Chaetomium thermophilum CTHT_0059440 dynamin GTPase

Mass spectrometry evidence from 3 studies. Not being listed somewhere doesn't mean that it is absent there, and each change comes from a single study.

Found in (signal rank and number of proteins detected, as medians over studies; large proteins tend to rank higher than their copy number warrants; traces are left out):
- mycelium  rank 320 of 3700 (1 study)
- cultured cells  rank 710 of 5000 (1 study)

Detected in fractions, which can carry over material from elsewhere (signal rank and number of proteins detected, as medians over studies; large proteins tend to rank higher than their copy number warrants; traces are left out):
- cultured cells, high-molecular-weight SEC fractions  rank 280 of 3000 (1 study)